**Septin-10 (Septin10), Rattus norvegicus**

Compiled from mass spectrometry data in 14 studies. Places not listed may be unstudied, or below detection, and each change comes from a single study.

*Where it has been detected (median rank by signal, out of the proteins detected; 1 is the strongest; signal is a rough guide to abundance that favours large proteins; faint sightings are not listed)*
  INS-1E cells [no. 810 of 10000 (1 study)]
  cardiomyocytes [no. 1700 of 5500 (1 study)]
  C6 cells [no. 940 of 1300 (1 study)]
  testis [no. 1600 of 2900 (3 studies, 1300 to 2800)]
  cultured neuronal cells [no. 2900 of 6300 (1 study)]
  PC12 cells [no. 2500 of 3900 (1 study)]
  lung [no. 3700 of 7600 (2 studies, 3100 to 4300)]
  R28 cells [no. 2700 of 4200 (1 study)]
  primitive heart tube [no. 4200 of 7100 (1 study)]
  spinal cord [no. 3900 of 6000 (2 studies, 3000 to 4700)]
  bone marrow mesenchymal stromal cells [no. 4900 of 7300 (1 study)]

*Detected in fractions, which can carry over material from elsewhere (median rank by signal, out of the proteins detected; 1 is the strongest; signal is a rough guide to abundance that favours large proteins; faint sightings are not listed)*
  INS-1E cells, cytoplasm [no. 490 of 6800 (1 study)]

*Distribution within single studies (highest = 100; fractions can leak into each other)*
  fractions of INS-1E cells: cytoplasm 100, whole 43, nucleus 8, membranes 7

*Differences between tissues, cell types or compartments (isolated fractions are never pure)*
  cytoplasm vs total lysate, in Rattus norvegicus INS-1E cells: 1.8x higher (n=3)
  membrane fraction vs total lysate, in Rattus norvegicus INS-1E cells: 6.9x lower (n=3)
  nucleus vs total lysate, in Rattus norvegicus INS-1E cells: 5.4x lower (n=3)
  testis vs kidney, in Rattus norvegicus: 3.7x higher (n=4)